**bioA (Adenosylmethionine-8-amino-7-oxononanoate aminotransferase) in Helicobacter pylori**

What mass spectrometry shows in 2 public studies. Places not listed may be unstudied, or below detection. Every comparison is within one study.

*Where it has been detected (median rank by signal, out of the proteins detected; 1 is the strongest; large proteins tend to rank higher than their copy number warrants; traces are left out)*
- cultured cells; rank 1000 of 2800 (1 study)

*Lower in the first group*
- shaving supernatant of live Helicobacter pylori strain J99 cells | trypsin shaving vs no trypsin, 10 min, unfixed cells | 2.2× (n=4)
- shaving supernatant of live Helicobacter pylori strain J99 cells | trypsin shaving vs no trypsin, 20 min, unfixed cells | 2× (n=4)